## Chlorocebus sabaeus Thioredoxin 2 (TXN2) [A0A0D9R6D8]

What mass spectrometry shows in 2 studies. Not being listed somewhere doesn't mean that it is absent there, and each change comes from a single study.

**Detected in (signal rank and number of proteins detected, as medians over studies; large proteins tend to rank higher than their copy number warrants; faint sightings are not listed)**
  Vero E6 cells	#2000 of 6100 (1 study)
  Vero E6 cells (Chlorocebus sabaeus with Severe acute respiratory syndrome coronavirus 2)	#2100 of 6100 (1 study)
  COS-7 cells	#2700 of 7900 (1 study)